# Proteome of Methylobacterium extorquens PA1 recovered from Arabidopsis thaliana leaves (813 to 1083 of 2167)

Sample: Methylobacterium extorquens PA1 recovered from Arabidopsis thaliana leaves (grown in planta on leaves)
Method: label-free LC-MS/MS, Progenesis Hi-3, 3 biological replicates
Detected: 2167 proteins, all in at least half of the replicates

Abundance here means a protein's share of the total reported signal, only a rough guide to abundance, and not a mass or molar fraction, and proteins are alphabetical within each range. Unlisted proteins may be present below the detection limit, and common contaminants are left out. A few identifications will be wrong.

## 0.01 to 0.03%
AT1G15820.1 (light harvesting complex photosystem II subunit 6); At2g43590 (Endochitinase At2g43590); AT3G08030 (Protein of unknown function, DUF642); At4g22490 (Bifunctional inhibitor/lipid-transfer protein/seed storage 2S albumin superfamily protein); At5g38940 (Germin-like protein subfamily 1 member 11); BCA1 (Beta carbonic anhydrase 1, chloroplastic); GGAT1 (Glutamate--glyoxylate aminotransferase 1); LHCB4.1 (Chlorophyll a-b binding protein CP29.1, chloroplastic); PDF2.2 (Defensin-like protein 2).
PER34 (Peroxidase 34); PGK1/At1g56190/PGK3 (Phosphoglycerate kinase 1, chloroplastic); psbD (Photosystem II D2 protein); PSBR (Photosystem II 10 kDa polypeptide, chloroplastic); WP_003597164.1 (hypothetical protein); WP_003597167.1 (hypothetical protein); WP_003597348.1 (cytochrome b); WP_003597359.1 (1-(5-phosphoribosyl)-5-[(5-phosphoribosylamino)methylideneamino]imidazole-4-carboxamide isomerase); WP_003597623.1 (ABC transporter substrate-binding protein).
WP_003597918.1 (alpha/beta hydrolase); WP_003597994.1 (alkene reductase); WP_003598031.1 (acyl CoA:acetate/3-ketoacid CoA transferase); WP_003598035.1 (UMP kinase); WP_003598044.1 (membrane protein); WP_003598186.1 (NADH-quinone oxidoreductase subunit I); WP_003598212.1 (thioredoxin-disulfide reductase); WP_003598272.1 (DNA-directed RNA polymerase sigma-70 factor); WP_003598580.1 (guanylate kinase).
WP_003598935.1 (ribosome maturation factor); WP_003599161.1 (zinc protease); WP_003599355.1 (aspartyl/glutamyl-tRNA(Asn/Gln) amidotransferase subunit C); WP_003599372.1 (molecular chaperone GroES); WP_003599648.1 (ribosome biogenesis GTPase Der); WP_003599876.1 (peptide deformylase); WP_003599933.1 (heat-shock protein); WP_003601206.1 (trehalose-6-phosphate synthase); WP_003601630.1 (hypothetical protein).
WP_003601863.1 (porin); WP_003601886.1 (acyl carrier protein); WP_003602503.1 (UDP-N-acetylmuramate--L-alanine ligase); WP_003602763.1 (cytochrome c-550 PedF); WP_003603083.1 (peptidase); WP_003603128.1 (MFS transporter); WP_003603900.1 (repressor LexA); WP_003604187.1 (hypothetical protein); WP_003604328.1 (urea ABC transporter substrate-binding protein).
WP_003604678.1 (transcriptional regulator); WP_003605301.1 (hypothetical protein); WP_003605384.1 (hypothetical protein); WP_003605408.1 (hypothetical protein); WP_003605472.1 (molecular chaperone DnaJ); WP_003605626.1 (6,7-dimethyl-8-ribityllumazine synthase); WP_003605874.1 (hypothetical protein); WP_003605903.1 (hypothetical protein); WP_003606016.1 (PTS fructose transporter subunit IIA).
WP_003606133.1 (PhnA protein); WP_003606502.1 (SAM-dependent methyltransferase); WP_004446489.1 (hypothetical protein); WP_004446663.1 (hypothetical protein); WP_012252100.1 (catalase); WP_012252104.1 (tryptophan--tRNA ligase); WP_012252105.1 (3-isopropylmalate dehydratase small subunit); WP_012252108.1 (peptidase S9); WP_012252122.1 (glutathione peroxidase).
WP_012252196.1 (non-canonical purine NTP pyrophosphatase); WP_012252199.1 (rRNA (cytidine-2'-O-)-methyltransferase); WP_012252201.1 (hypothetical protein); WP_012252220.1 (signal transduction histidine kinase); WP_012252331.1 (aminodeoxychorismate lyase); WP_012252364.1 (phosphoribosylformylglycinamidine synthase I); WP_012252412.1 (S-methyl-5-thioribose-1-phosphate isomerase); WP_012252456.1 (hypothetical protein); WP_012252545.1 (hypothetical protein).
WP_012252550.1 (glutathione peroxidase); WP_012252588.1 (catalase); WP_012252594.1 (malonyl-CoA synthase); WP_012252663.1 (NADPH:quinone oxidoreductase); WP_012252706.1 (short-chain dehydrogenase); WP_012252722.1 (type 11 methyltransferase); WP_012252832.1 (sulfonate ABC transporter substrate-binding protein); WP_012252843.1 (hypothetical protein); WP_012252887.1 (hypothetical protein).
WP_012252922.1 (ABC transporter substrate-binding protein); WP_012252945.1 (cobalt ABC transporter substrate-binding protein); WP_012252952.1 (hypothetical protein); WP_012252982.1 (cupin); WP_012253002.1 (glycosyl transferase family 1); WP_012253015.1 (C4-dicarboxylate ABC transporter permease); WP_012253087.1 (ferrochelatase); WP_012253158.1 (histidine--tRNA ligase); WP_012253170.1 (hypothetical protein).
WP_012253188.1 (hypothetical protein); WP_012253215.1 (amylo-alpha-1,6-glucosidase); WP_012253218.1 (phenylalanine--tRNA ligase subunit beta); WP_012253266.1 (NADPH:quinone reductase); WP_012253324.1 (hydroxyisourate hydrolase); WP_012253376.1 (hypothetical protein); WP_012253378.1 (bifunctional pyrroloquinoline quinone biosynthesis protein C/D); WP_012253410.1 (hypothetical protein); WP_012253485.1 (NAD-dependent dehydratase).
WP_012253498.1 (exodeoxyribonuclease III); WP_012253500.1 (propionyl-CoA synthetase); WP_012253502.1 (5-(carboxyamino)imidazole ribonucleotide synthase); WP_012253536.1 (phosphogluconate dehydratase); WP_012253564.1 (glucan biosynthesis protein G); WP_012253570.1 (phosphate acyltransferase); WP_012253715.1 (pyridoxine 5'-phosphate synthase); WP_012253751.1 (glutathione S-transferase); WP_012253769.1 (ferredoxin--NADP(+) reductase).
WP_012253771.1 (photosystem reaction center subunit H); WP_012253773.1 (hypothetical protein); WP_012253801.1 (thiamine phosphate synthase); WP_012253807.1 (hypothetical protein); WP_012253817.1 (hypothetical protein); WP_012253823.1 (glucose-1-phosphate thymidylyltransferase) from Methylobacterium extorquens; WP_012253897.1 (GTP-binding protein YchF); WP_012253921.1 (4-hydroxy-tetrahydrodipicolinate reductase); WP_012253938.1 (acetolactate synthase).
WP_012253942.1 (ABC transporter substrate-binding protein); WP_012253944.1 (branched chain amino acid ABC transporter substrate-binding protein); WP_012253981.1 (hypothetical protein); WP_012254011.1 (septum formation inhibitor Maf); WP_012254019.1 (maleylacetoacetate isomerase); WP_012254049.1 (2-isopropylmalate synthase); WP_012254051.1 (hypothetical protein); WP_012254125.1 (histidine kinase); WP_012254142.1 (7-cyano-7-deazaguanine reductase).
WP_012254202.1 (glucan biosynthesis protein D); WP_012254248.1 (ribonuclease D); WP_012254289.1 (hypothetical protein); WP_012254293.1 (2-deoxyribose-5-phosphate aldolase); WP_012254306.1 (peptide chain release factor 2); WP_012254394.1 (CHAD domain-containing protein); WP_012254421.1 (hypothetical protein); WP_012254435.1 (thiol:disulfide oxidoreductase); WP_012254471.1 (porin).
WP_012254486.1 (phosphate starvation protein PhoH); WP_012254553.1 (penicillin-insensitive murein endopeptidase); WP_012254576.1 (molybdopterin-binding protein); WP_012254819.1 (hypothetical protein); WP_012254839.1 (4-oxalocrotonate tautomerase); WP_012254898.1 (hypothetical protein); WP_012254899.1 (hypothetical protein); WP_012254919.1 (hypothetical protein); WP_012254921.1 (hypothetical protein).
WP_012255035.1 (hypothetical protein); WP_012255046.1 (hypothetical protein); WP_012255088.1 (ubiquinone biosynthesis protein UbiH); WP_012255130.1 (NAD dependent epimerase/dehydratase); WP_012255158.1 (arylesterase); WP_012255173.1 (putrescine/spermidine ABC transporter substrate-binding protein); WP_012255227.1 (dihydrolipoyl dehydrogenase); WP_012255285.1; WP_012255301.1 (acyl-CoA synthetase).
WP_012255346.1 (protein-export membrane protein SecD); WP_012255380.1 (cytochrome c biogenesis protein CcmH); WP_012255397.1 (lactoylglutathione lyase); WP_012255515.1 (metallophosphoesterase); WP_012255519.1 (mannose-1-phosphate guanylyltransferase); WP_012255549.1 (hypothetical protein) from Methylobacterium extorquens; WP_012255551.1 (hydroxymethylpyrimidine/phosphomethylpyrimidine kinase); WP_012255575.1 (twin-arginine translocation pathway signal); WP_012255617.1 (beta-ketoacyl-ACP synthase II).
WP_012255694.1 (UDP-N-acetylmuramoylalanine--D-glutamate ligase); WP_012255696.1 (UDP-N-acetylmuramoylalanyl-D-glutamyl-2, 6-diaminopimelate--D-alanyl-D-alanine ligase); WP_012255697.1 (UDP-N-acetylmuramoyl-L-alanyl-D-glutamate--2,6-diaminopimelate ligase); WP_012255701.1 (hypothetical protein); WP_012255780.1 (lytic transglycosylase); WP_012255785.1 (peptidoglycan-binding protein LysM); WP_012255834.1 (ATP-dependent Clp protease ATP-binding subunit ClpA); WP_012255875.1 (hydroxymethylbilane synthase); WP_012255891.1 (acetolactate synthase 3 large subunit).
WP_012752276.1 (hypothetical protein); WP_012752764.1 (hypothetical protein); WP_041358640.1 (S26 family signal peptidase); WP_041358658.1 (PhnA-like protein); WP_041358837.1 (DNA-binding response regulator); WP_042508595.1 (circadian clock protein KaiC); WP_042508751.1 (hypothetical protein); WP_042508752.1 (membrane protein); WP_042508779.1 (leucine--tRNA ligase).
WP_042508819.1 (3-phosphoshikimate 1-carboxyvinyltransferase); WP_042508866.1 (hypothetical protein); WP_042508886.1 (peroxiredoxin); WP_042508982.1 (agmatinase); WP_042509033.1 (tRNA threonylcarbamoyladenosine biosynthesis protein TsaE); WP_042509054.1 (peptidase S10); WP_042509152.1 (cellulase); WP_042509237.1 (dimethylmenaquinone methyltransferase); WP_052293423.1 (hypothetical protein).

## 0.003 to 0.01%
ACA9 (Calcium-transporting ATPase 9, plasma membrane-type); AT3G53980 (Bifunctional inhibitor/lipid-transfer protein/seed storage 2S albumin superfamily protein); BGLU23 (Beta-glucosidase 23); GAPA2 (Glyceraldehyde-3-phosphate dehydrogenase GAPA2, chloroplastic); GLO2 (Glycolate oxidase 2); GPX1 (Phospholipid hydroperoxide glutathione peroxidase 1, chloroplastic); LHCB2.2/LHCB2.1/LHCB2.4 (Chlorophyll a-b binding protein 2.2, chloroplastic); LTP1 (Non-specific lipid-transfer protein 1); PER70 (Peroxidase 70); PMDH2/PMDH1 (Malate dehydrogenase 2, peroxisomal); RBG7 (Glycine-rich RNA-binding protein 7); WP_003597969.1 (ABC transporter); WP_003598085.1 (PTS IIA-like nitrogen-regulatory protein PtsN); WP_003598168.1 (ABC transporter ATP-binding protein); WP_003598227.1 (hypothetical protein); WP_003600114.1 (cytochrome ubiquinol oxidase subunit I); WP_003600168.1 (sulfurtransferase); WP_003601380.1 (hypothetical protein); WP_003601519.1 (phosphoglucosamine mutase); WP_003602562.1 (cobalamin biosynthesis protein CobW).
WP_003602801.1 (hypothetical protein); WP_003604767.1 (hypothetical protein); WP_003605437.1 (phosphatase); WP_003607569.1 (hypothetical protein); WP_004446262.1 (amidophosphoribosyltransferase); WP_004446294.1 (30S ribosomal protein S18); WP_012252001.1 (23S rRNA (guanosine(2251)-2'-O)-methyltransferase RlmB); WP_012252128.1; WP_012252186.1 (formate dehydrogenase); WP_012252317.1 (aminopeptidase N); WP_012252514.1 (5-formyltetrahydrofolate cyclo-ligase); WP_012252548.1 (membrane protein); WP_012252683.1 (hypothetical protein); WP_012252707.1 (cysteine hydrolase); WP_012252753.1 (NADH-quinone oxidoreductase subunit L); WP_012252869.1 (serine-type D-Ala-D-Ala carboxypeptidase); WP_012252969.1 (ABC transporter substrate-binding protein); WP_012253112.1 (ATP phosphoribosyltransferase regulatory subunit); WP_012253124.1; WP_012253251.1 (diguanylate cyclase) from Methylobacterium extorquens.
WP_012253347.1 (quinoprotein dehydrogenase-associated SoxYZ-like carrier); WP_012253664.1 (type I methionyl aminopeptidase); WP_012253695.1 (hypothetical protein); WP_012253796.1 (5-formyltetrahydrofolate cyclo-ligase); WP_012253822.1 (NAD(P)-dependent oxidoreductase); WP_012253914.1 (3'-5' exonuclease); WP_012253958.1 (imidazole glycerol phosphate synthase subunit HisH); WP_012254002.1 (Fe-S oxidoreductase); WP_012254232.1 (glyoxalase); WP_012254281.1 (hypothetical protein); WP_012254301.1 (leucyl aminopeptidase); WP_012254437.1 (tRNA-specific adenosine deaminase); WP_012254870.1 (long-chain-fatty-acid--CoA ligase); WP_012255065.1 (phosphoribosylamine--glycine ligase); WP_012255109.1 (phosphopantothenate synthase); WP_012255119.1 (hypothetical protein); WP_012255289.1 (hypothetical protein); WP_012255292.1 (bifunctional N-acetylglucosamine-1-phosphate uridyltransferase/glucosamine-1-phosphate acetyltransferase); WP_012255396.1 (hypothetical protein); WP_012255411.1 (folate-binding protein).
WP_012255431.1 (glutamine--fructose-6-phosphate aminotransferase); WP_012255537.1 (TenA family transcriptional regulator); WP_012255593.1 (hypothetical protein); WP_012255618.1 (beta-ketoacyl-ACP synthase II); WP_012255725.1 (indole-3-glycerol-phosphate synthase); WP_012255766.1 (GcrA cell cycle regulator); WP_012255828.1 (methylmalonyl-CoA mutase); WP_012255880.1 (ethanolamine utilization protein EutN); WP_012605564.1 (enoyl-[acyl-carrier-protein] reductase); WP_012778997.1 (ATPase/protein kinase); WP_015821855.1 (hypothetical protein); WP_015950992.1 (flagellar motor protein MotA); WP_015952284.1 (ornithine carbamoyltransferase); WP_041358388.1 (ATP-dependent protease subunit HslV); WP_041929130.1 (channel protein TolC); WP_042508792.1 (gamma-glutamyltranspeptidase); WP_042508857.1 (phosphoribosyl-ATP pyrophosphatase); WP_042509010.1 (hypothetical protein); WP_042509041.1 (ABC transporter); WP_042509177.1 (hypothetical protein).
YchF1 (Obg-like ATPase 1); ZZ_FGCZCont0236 (K2CE_HUMAN KERATIN, TYPE II CYTOSKELETAL 6E (CYT).